== Immunoglobulin kappa joining 1 (IGKJ1), Homo sapiens ==

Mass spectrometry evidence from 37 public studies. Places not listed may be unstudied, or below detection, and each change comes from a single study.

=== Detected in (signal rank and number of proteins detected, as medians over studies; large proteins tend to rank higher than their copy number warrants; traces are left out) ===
  tear fluid; no. 280 of 2400 (2 studies, 240 to 320)
  blood plasma; no. 190 of 480 (14 studies, middle half 180 to 250)
  aqueous humor; no. 320 of 1300 (2 studies, 280 to 350)
  blood serum; no. 200 of 400 (7 studies, 150 to 240)
  cerebrospinal fluid; no. 450 of 1200 (4 studies, 260 to 670)
  urine; no. 580 of 1600 (2 studies, 480 to 680)
  sonicate fluid; no. 1800 of 2700 (1 study)

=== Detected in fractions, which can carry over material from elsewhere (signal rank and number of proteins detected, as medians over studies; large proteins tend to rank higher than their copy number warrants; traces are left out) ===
  urine, extracellular vesicles; no. 570 of 2800 (2 studies, 520 to 630)

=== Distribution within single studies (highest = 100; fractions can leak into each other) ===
  fractions of blood plasma: whole 100, extracellular vesicles 93

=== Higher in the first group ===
  term vs second trimester gestation — extracellular vesicles isolated from human amniotic fluid — 3.5× (n=6)
  recipients 4 weeks after transplantation vs donors before transplantation — urine of people in living kidney transplantation — 3.8× (n=23)
  recipients 1 year after transplantation vs donors before transplantation — urine of people in living kidney transplantation — 3.4× (n=4)

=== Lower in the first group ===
  adrenocortical tumour vs normal adrenal tissue — adrenal gland tissue from children — 1.7× (n=32)

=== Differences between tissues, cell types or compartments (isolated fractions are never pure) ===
  extracellular vesicles vs neat plasma — Homo sapiens blood plasma — 6× higher (n=2, technical repeats)